Proteome of MLL-AF9-driven leukemia stem cell-enriched bone marrow cells in mice [1-366 of 3661]

Mouse blood stem and progenitor cells were transduced with the MLL-AF9 fusion oncogene and transplanted into irradiated mice, where they gave rise to acute myeloid leukemia. Transduced GFP-positive cells expressing the stem cell receptor Kit, a fraction enriched for leukemia stem cells, were then sorted from the leukemic bone marrow and profiled whole. MLL-AF9 is a fusion from an MLL gene rearrangement that drives HOX gene programs and self-renewal.

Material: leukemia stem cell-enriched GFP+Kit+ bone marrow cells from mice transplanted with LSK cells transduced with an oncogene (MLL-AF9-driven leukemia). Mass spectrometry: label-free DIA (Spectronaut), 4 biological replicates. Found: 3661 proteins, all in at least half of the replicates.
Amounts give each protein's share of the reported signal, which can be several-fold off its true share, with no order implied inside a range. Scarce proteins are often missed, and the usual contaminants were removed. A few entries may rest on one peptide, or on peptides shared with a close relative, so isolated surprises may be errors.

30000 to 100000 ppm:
  Actb Actin, cytoplasmic 1
  H2ac25/Hist1h2af/H2ac12/… Histone H2A type 3
  H2bc7/H2bc3/Hist1h2bp Histone H2B type 1-F/J/L
  H3c2 Histone H3.2
  H4c1 Histone H4

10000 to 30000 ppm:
  Chil3 Chitinase-like protein 3
  H1-3 Histone H1.3

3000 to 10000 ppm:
  Arhgdib Rho GDP-dissociation inhibitor 2
  Eef1a1 Elongation factor 1-alpha 1
  Gapdh Glyceraldehyde-3-phosphate dehydrogenase
  H1-2 Histone H1.2
  H1-4 Histone H1.4
  H1-5 Histone H1.5
  Hsp90ab1 Heat shock protein HSP 90-beta
  Mpo Myeloperoxidase
  Ppia Peptidyl-prolyl cis-trans isomerase A
  Ptma Prothymosin alpha
  Rps27a Ubiquitin-ribosomal protein eS31 fusion protein
  S100a11 Protein S100-A11
  Tkt Transketolase

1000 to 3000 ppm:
  Abcb6 ATP-binding cassette sub-family B member 6
  Acta2 Actin, aortic smooth muscle
  Actg1 Actin, cytoplasmic 2
  Actr2 Actin-related protein 2
  Aldoa Fructose-bisphosphate aldolase A
  Ankar Ankyrin and armadillo repeat-containing protein
  Arpc1b Actin-related protein 2/3 complex subunit 1B
  Asap2 Arf-GAP with SH3 domain, ANK repeat and PH domain-containing protein 2
  Aspm Abnormal spindle-like microcephaly-associated protein homolog
  Atp5f1a ATP synthase F(1) complex subunit alpha, mitochondrial
  Atp5f1b ATP synthase F(1) complex catalytic subunit beta, mitochondrial
  Calm1 Calmodulin
  Calr Calreticulin
  Cfl1 Cofilin-1
  Cfl2 Cofilin-2
  Cnpy3 Protein canopy homolog 3
  Coro1a Coronin-1A
  Dstn Destrin
  Eef2 Elongation factor 2
  Elane Neutrophil elastase
  Eno1 Alpha-enolase
  Fam234b Protein FAM234B
  Flna Filamin-A
  Gpi Glucose-6-phosphate isomerase
  Gsn Gelsolin
  Gstm1 Glutathione S-transferase Mu 1
  H1-1 Histone H1.1
  Hk3 Hexokinase-3
  Hmgb2 High mobility group protein B2
  Hnrnpa2b1 Heterogeneous nuclear ribonucleoproteins A2/B1
  Hnrnpab Heterogeneous nuclear ribonucleoprotein A/B
  Hnrnpc Heterogeneous nuclear ribonucleoproteins C1/C2
  Hnrnpu Heterogeneous nuclear ribonucleoprotein U
  Hsp90aa1 Heat shock protein HSP 90-alpha
  Hsp90b1 Endoplasmin
  Hspa8 Heat shock cognate 71 kDa protein
  Lcp1 Plastin-2
  Ldha L-lactate dehydrogenase A chain
  Lta4h Leukotriene A-4 hydrolase
  Macroh2a1 Core histone macro-H2A.1
  Map3k19 Mitogen-activated protein kinase kinase kinase 19
  Myh9 Myosin-9
  Myl6b Myosin light chain 6B
  Npm1 Nucleophosmin
  P4hb Protein disulfide-isomerase
  Pdia3 Protein disulfide-isomerase A3
  Pfn1 Profilin-1
  Pgam1 Phosphoglycerate mutase 1
  Pgd 6-phosphogluconate dehydrogenase, decarboxylating
  Pik3c2g Phosphatidylinositol 3-kinase C2 domain-containing subunit gamma
  Pkm Pyruvate kinase PKM
  Prdx5 Peroxiredoxin-5, mitochondrial
  Prtn3 Myeloblastin
  Rac1 Ras-related C3 botulinum toxin substrate 1
  Rac2 Ras-related C3 botulinum toxin substrate 2
  Ran GTP-binding nuclear protein Ran
  Rpl19 Large ribosomal subunit protein eL19
  Rpl3 Large ribosomal subunit protein uL3
  Rps14 Small ribosomal subunit protein uS11
  Rps16 Small ribosomal subunit protein uS9
  Rps25 Small ribosomal subunit protein eS25
  Rps3a Small ribosomal subunit protein eS1
  Rps4x Small ribosomal subunit protein eS4
  Rpsa Small ribosomal subunit protein uS2
  S100a9 Protein S100-A9
  Serpinb1a Leukocyte elastase inhibitor A
  Sfpq Splicing factor, proline- and glutamine-rich
  Sh3bgrl3 SH3 domain-binding glutamic acid-rich-like protein 3
  Slc25a5 ADP/ATP translocase 2
  Slc39a8 Metal cation symporter ZIP8
  Stfa1 Stefin-1
  Stmn1 Stathmin
  Syk Tyrosine-protein kinase SYK
  Tagln2 Transgelin-2
  Taldo1 Transaldolase
  Tln1 Talin-1
  Tmsb4x Thymosin beta-4
  Tpi1 Triosephosphate isomerase
  Tpm1 Tropomyosin alpha-1 chain
  Tuba1a Tubulin alpha-1A chain
  Tubb4b Tubulin beta-4B chain
  Tubb5 Tubulin beta-5 chain
  Txn Thioredoxin
  Wdr1 WD repeat-containing protein 1
  Ywhaz 14-3-3 protein zeta/delta

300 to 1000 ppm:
  Aco2 Aconitate hydratase, mitochondrial
  Acta1 Actin, alpha skeletal muscle
  Actr3 Actin-related protein 3
  Adss1 Adenylosuccinate synthetase isozyme 1
  Ahsg Alpha-2-HS-glycoprotein
  Akr1b1 Aldo-keto reductase family 1 member B1
  Alb Albumin
  Aldh2 Aldehyde dehydrogenase, mitochondrial
  Aldh9a1 4-trimethylaminobutyraldehyde dehydrogenase
  Alox5ap Arachidonate 5-lipoxygenase-activating protein
  Anp32a Acidic leucine-rich nuclear phosphoprotein 32 family member A
  Anp32b Acidic leucine-rich nuclear phosphoprotein 32 family member B
  Anxa2 Annexin A2
  Anxa3 Annexin A3
  Anxa5 Annexin A5
  Aprt Adenine phosphoribosyltransferase
  Arhgap1 Rho GTPase-activating protein 1
  Arpc3 Actin-related protein 2/3 complex subunit 3
  Arpc4 Actin-related protein 2/3 complex subunit 4
  Arpc5 Actin-related protein 2/3 complex subunit 5
  Atg7 Ubiquitin-like modifier-activating enzyme ATG7
  Atic Bifunctional purine biosynthesis protein ATIC
  Atp5if1 ATPase inhibitor, mitochondrial
  Atp6v1a V-type proton ATPase catalytic subunit A
  Atp6v1b2 V-type proton ATPase subunit B, brain isoform
  Bin2 Bridging integrator 2
  Bloc1s6 Biogenesis of lysosome-related organelles complex 1 subunit 6
  Btbd3 BTB/POZ domain-containing protein 3
  Cap1 Adenylyl cyclase-associated protein 1
  Capg Macrophage-capping protein
  Capza1 F-actin-capping protein subunit alpha-1
  Capzb F-actin-capping protein subunit beta
  Cct4 T-complex protein 1 subunit delta
  Cct5 T-complex protein 1 subunit epsilon
  Cdc42 Cell division control protein 42 homolog
  Cep162 Centrosomal protein of 162 kDa
  Chil4 Chitinase-like protein 4
  Chmp4b Charged multivesicular body protein 4b
  Clic1 Chloride intracellular channel protein 1
  Cltc Clathrin heavy chain 1
  Coro1b Coronin-1B
  Cotl1 Coactosin-like protein
  Cox6c Cytochrome c oxidase subunit 6C
  Csde1 Cold shock domain-containing protein E1
  Ctsg Cathepsin G
  Ctsz Cathepsin Z
  Cyba Cytochrome b-245 light chain
  Cybb NADPH oxidase 2
  Ddx17 Probable ATP-dependent RNA helicase DDX17
  Ddx3x ATP-dependent RNA helicase DDX3X
  Ddx5 Probable ATP-dependent RNA helicase DDX5
  Dhx9 ATP-dependent RNA helicase A
  Dnajc16 DnaJ homolog subfamily C member 16
  Eef1d Elongation factor 1-delta
  Eef1g Elongation factor 1-gamma
  Eif2s1 Eukaryotic translation initiation factor 2 subunit 1
  Eif4a1 Eukaryotic initiation factor 4A-I
  Eif4b Eukaryotic translation initiation factor 4B
  Eif5a Eukaryotic translation initiation factor 5A-1
  Elmo1 Engulfment and cell motility protein 1
  Ewsr1 RNA-binding protein EWS
  Fam107b Protein FAM107B
  Fermt3 Fermitin family homolog 3
  Flnc Filamin-C
  Ftl1 Ferritin light chain 1
  Fubp1 Far upstream element-binding protein 1
  Fus RNA-binding protein FUS
  G6pdx Glucose-6-phosphate 1-dehydrogenase X
  Ganab Neutral alpha-glucosidase AB
  Gda Guanine deaminase
  Gdi2 Rab GDP dissociation inhibitor beta
  Gmfg Glia maturation factor gamma
  Gnai2 Guanine nucleotide-binding protein G(i) subunit alpha-2
  Gnb1 Guanine nucleotide-binding protein G(I)/G(S)/G(T) subunit beta-1
  Gng12 Guanine nucleotide-binding protein G(I)/G(S)/G(O) subunit gamma-12
  Gpx1 Glutathione peroxidase 1
  Grb2 Growth factor receptor-bound protein 2
  Gsr Glutathione reductase, mitochondrial
  H2az1/H2az2 Histone H2A.Z
  Hcls1 Hematopoietic lineage cell-specific protein
  Heatr9 Protein HEATR9
  Hint1 Adenosine 5'-monophosphoramidase HINT1
  Hmga1 High mobility group protein HMG-I/HMG-Y
  Hmgb1 High mobility group protein B1
  Hmgn2 Non-histone chromosomal protein HMG-17
  Hmmr Hyaluronan mediated motility receptor
  Hnrnpa1 Heterogeneous nuclear ribonucleoprotein A1
  Hnrnpa3 Heterogeneous nuclear ribonucleoprotein A3
  Hnrnpd Heterogeneous nuclear ribonucleoprotein D0
  Hnrnpf Heterogeneous nuclear ribonucleoprotein F
  Hnrnph1 Heterogeneous nuclear ribonucleoprotein H
  Hnrnpk Heterogeneous nuclear ribonucleoprotein K
  Hnrnpl Heterogeneous nuclear ribonucleoprotein L
  Hnrnpm Heterogeneous nuclear ribonucleoprotein M
  Hnrnpul2 Heterogeneous nuclear ribonucleoprotein U-like protein 2
  Hspa5 Endoplasmic reticulum chaperone BiP
  Hspa9 Stress-70 protein, mitochondrial
  Hspe1 10 kDa heat shock protein, mitochondrial
  Idh1 Isocitrate dehydrogenase [NADP] cytoplasmic
  Impa1 Inositol monophosphatase 1
  Inpp5d Phosphatidylinositol 3,4,5-trisphosphate 5-phosphatase 1
  Itgb2 Integrin beta-2
  Khdrbs1 KH domain-containing, RNA-binding, signal transduction-associated protein 1
  Khsrp Far upstream element-binding protein 2
  Kif1c Kinesin-like protein KIF1C
  Lamp2 Lysosome-associated membrane glycoprotein 2
  Lasp1 LIM and SH3 domain protein 1
  Lbr Delta(14)-sterol reductase LBR
  Limd2 LIM domain-containing protein 2
  Lmnb1 Lamin-B1
  Mapkapk3 MAP kinase-activated protein kinase 3
  Mapre1 Microtubule-associated protein RP/EB family member 1
  Mcm2 DNA replication licensing factor MCM2
  Mcm3 DNA replication licensing factor MCM3
  Mcm4 DNA replication licensing factor MCM4
  Mcm5 DNA replication licensing factor MCM5
  Mcm6 DNA replication licensing factor MCM6
  Mcm7 DNA replication licensing factor MCM7
  Mdh1 Malate dehydrogenase, cytoplasmic
  Mdh2 Malate dehydrogenase, mitochondrial
  Msn Moesin
  Mtpn Myotrophin
  Myl12b Myosin regulatory light chain 12B
  Myl6 Myosin light polypeptide 6
  Napsa Napsin-A
  Ncf1 Neutrophil cytosol factor 1
  Ncf2 Neutrophil cytosol factor 2
  Ncl Nucleolin
  Ndufa4 Cytochrome c oxidase subunit NDUFA4
  Nudc Nuclear migration protein nudC
  Nup188 Nucleoporin NUP188
  Pa2g4 Proliferation-associated protein 2G4
  Padi4 Protein-arginine deiminase type-4
  Pak2 Serine/threonine-protein kinase PAK 2
  Park7 Parkinson disease protein 7 homolog
  Pcbp1 Poly(rC)-binding protein 1
  Pcbp2 Poly(rC)-binding protein 2
  Pclo Protein piccolo
  Pcna Proliferating cell nuclear antigen
  Pdia6 Protein disulfide-isomerase A6
  Pgk1 Phosphoglycerate kinase 1
  Phtf2 Protein PHTF2
  Pih1d1 PIH1 domain-containing protein 1
  Ppib Peptidyl-prolyl cis-trans isomerase B
  Prdm16 Histone-lysine N-methyltransferase PRDM16
  Prdx6 Peroxiredoxin-6
  Prpf6 Pre-mRNA-processing factor 6
  Prrx1 Paired mesoderm homeobox protein 1
  Psma1 Proteasome subunit alpha type-1
  Psma3 Proteasome subunit alpha type-3
  Psma4 Proteasome subunit alpha type-4
  Psma7 Proteasome subunit alpha type-7
  Psmd1 26S proteasome non-ATPase regulatory subunit 1
  Psme1 Proteasome activator complex subunit 1
  Ptbp3 Polypyrimidine tract-binding protein 3
  Ptgr1 Prostaglandin reductase 1
  Ptpn6 Tyrosine-protein phosphatase non-receptor type 6
  Pygl Glycogen phosphorylase, liver form
  Rab11b Ras-related protein Rab-11B
  Rab1a Ras-related protein Rab-1A
  Rab5c Ras-related protein Rab-5C
  Rab7a Ras-related protein Rab-7a
  Rack1 Small ribosomal subunit protein RACK1
  Raly RNA-binding protein Raly
  Ranbp1 Ran-specific GTPase-activating protein
  Rap1a Ras-related protein Rap-1A
  Rbbp4 Histone-binding protein RBBP4
  Rbm3 RNA-binding protein 3
  Rbmx RNA-binding motif protein, X chromosome
  Rcc2 Protein RCC2
  Rhog Rho-related GTP-binding protein RhoG
  Rpl10 Large ribosomal subunit protein uL16
  Rpl10a Large ribosomal subunit protein uL1
  Rpl11 Large ribosomal subunit protein uL5
  Rpl12 Large ribosomal subunit protein uL11
  Rpl13 Large ribosomal subunit protein eL13
  Rpl13a Large ribosomal subunit protein uL13
  Rpl14 Large ribosomal subunit protein eL14
  Rpl15 Large ribosomal subunit protein eL15
  Rpl17 Large ribosomal subunit protein uL22
  Rpl18 Large ribosomal subunit protein eL18
  Rpl22 Large ribosomal subunit protein eL22
  Rpl23 Large ribosomal subunit protein uL14
  Rpl23a Large ribosomal subunit protein uL23
  Rpl26 Large ribosomal subunit protein uL24
  Rpl27 Large ribosomal subunit protein eL27
  Rpl27a Large ribosomal subunit protein uL15
  Rpl28 Large ribosomal subunit protein eL28
  Rpl29 Large ribosomal subunit protein eL29
  Rpl30 Large ribosomal subunit protein eL30
  Rpl31 Large ribosomal subunit protein eL31
  Rpl32 Large ribosomal subunit protein eL32
  Rpl35 Large ribosomal subunit protein uL29
  Rpl35a Large ribosomal subunit protein eL33
  Rpl5 Large ribosomal subunit protein uL18
  Rpl6 Large ribosomal subunit protein eL6
  Rpl7 Large ribosomal subunit protein uL30
  Rpl7a Large ribosomal subunit protein eL8
  Rpl8 Large ribosomal subunit protein uL2
  Rplp0 Large ribosomal subunit protein uL10
  Rplp2 Large ribosomal subunit protein P2
  Rpn1 Dolichyl-diphosphooligosaccharide--protein glycosyltransferase subunit 1
  Rps11 Small ribosomal subunit protein uS17
  Rps13 Small ribosomal subunit protein uS15
  Rps15 Small ribosomal subunit protein uS19
  Rps15a Small ribosomal subunit protein uS8
  Rps18 Small ribosomal subunit protein uS13
  Rps19 Small ribosomal subunit protein eS19
  Rps2 Small ribosomal subunit protein uS5
  Rps20 Small ribosomal subunit protein uS10
  Rps21 Small ribosomal subunit protein eS21
  Rps23 Small ribosomal subunit protein uS12
  Rps27 Small ribosomal subunit protein eS27
  Rps3 Small ribosomal subunit protein uS3
  Rps5 Small ribosomal subunit protein uS7
  Rps6 Small ribosomal subunit protein eS6
  Rps7 Small ribosomal subunit protein eS7
  Rps8 Small ribosomal subunit protein eS8
  Rps9 Small ribosomal subunit protein uS4
  Rrp1 Ribosomal RNA processing protein 1 homolog A
  Sarnp SAP domain-containing ribonucleoprotein
  Sdha Succinate dehydrogenase [ubiquinone] flavoprotein subunit, mitochondrial
  Serbp1 SERPINE1 mRNA-binding protein 1
  Set Protein SET
  Slc25a3 Solute carrier family 25 member 3
  Snd1 Staphylococcal nuclease domain-containing protein 1
  Sp100 Nuclear autoantigen Sp-100
  Sptbn1 Spectrin beta chain, non-erythrocytic 1
  Sri Sorcin
  Srsf1 Serine/arginine-rich splicing factor 1
  Srsf2 Serine/arginine-rich splicing factor 2
  Srsf3 Serine/arginine-rich splicing factor 3
  Srsf4 Serine/arginine-rich splicing factor 4
  Srsf7 Serine/arginine-rich splicing factor 7
  Stip1 Stress-induced-phosphoprotein 1
  Stom Stomatin
  Stt3b Dolichyl-diphosphooligosaccharide--protein glycosyltransferase subunit STT3B
  Sun2 SUN domain-containing protein 2
  Tardbp TAR DNA-binding protein 43
  Thrap3 Thyroid hormone receptor-associated protein 3
  Tmpo Lamina-associated polypeptide 2, isoforms beta/delta/epsilon/gamma
  Tpm3 Tropomyosin alpha-3 chain
  Tpm4 Tropomyosin alpha-4 chain
  Tuba4a Tubulin alpha-4A chain
  Tubb2a Tubulin beta-2A chain
  Uba1 Ubiquitin-like modifier-activating enzyme 1
  Ube2d3 Ubiquitin-conjugating enzyme E2 D3
  Ube2n Ubiquitin-conjugating enzyme E2 N
  Uqcrc2 Cytochrome b-c1 complex subunit 2, mitochondrial
  Vars1 Valine--tRNA ligase
  Vcl Vinculin
  Vcp Transitional endoplasmic reticulum ATPase
  Vdac2 Non-selective voltage-gated ion channel VDAC2
  Vim Vimentin
  Vps52 Vacuolar protein sorting-associated protein 52 homolog
  Ybx1 Y-box-binding protein 1
  Ywhab 14-3-3 protein beta/alpha
  Ywhae 14-3-3 protein epsilon
  Ywhag 14-3-3 protein gamma
  Ywhah 14-3-3 protein eta
  Zyx Zyxin

Histones and actin lead the list, as expected for small proliferating cells. The myeloid granule proteins myeloperoxidase and neutrophil elastase rank highly, along with the elastase inhibitor Serpinb1a, and fit the myeloid character of this leukemia.